**Homo sapiens DDN (Dendrin)**

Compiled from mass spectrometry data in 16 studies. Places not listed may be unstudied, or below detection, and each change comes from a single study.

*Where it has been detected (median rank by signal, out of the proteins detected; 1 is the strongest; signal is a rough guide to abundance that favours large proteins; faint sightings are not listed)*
- kidney organoids — rank 670 of 4200 (1 study)
- glomerulus — rank 450 of 1800 (5 studies, 260 to 640)
- glomeruli — rank 580 of 1600 (3 studies, 200 to 630)
- kidney tubules — rank 2800 of 5000 (1 study)
- kidney — rank 3500 of 6400 (1 study)
- esophagus — rank 4200 of 6000 (1 study)
- prefrontal cortex — rank 5100 of 8500 (1 study)

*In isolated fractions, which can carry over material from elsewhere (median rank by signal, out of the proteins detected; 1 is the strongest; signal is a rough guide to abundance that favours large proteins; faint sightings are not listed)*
- angular gyrus, sarkosyl-insoluble fraction — rank 2100 of 7500 (1 study)

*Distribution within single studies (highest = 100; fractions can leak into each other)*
- 697 cells 100, TANOUE cells 54, NALM-6 cells 50, Kasumi-2 cells 40, down to ALL-SIL cells 14

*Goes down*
- kidney organoids differentiated from human induced pluripotent stem cells | day 34 vs day 22 of differentiation | 23-fold (n=3)

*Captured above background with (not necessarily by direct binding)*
- anti-HA pull-downs from human cultured cells arrested in mitosis with nocodazole and treated with BI-2536 | PLK1-3HA pull-down vs control pull-down | 5.9-fold (n=6)